OMD LRRNT domain-containing protein, Cavia porcellus [H0UUT3]

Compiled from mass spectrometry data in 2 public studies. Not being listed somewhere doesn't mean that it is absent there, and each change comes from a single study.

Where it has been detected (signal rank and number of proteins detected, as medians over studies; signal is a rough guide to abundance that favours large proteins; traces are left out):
cochlea — rank 570 of 1300 (1 study)
sclera — rank 1400 of 6100 (1 study)
choroid — rank 2900 of 6700 (1 study)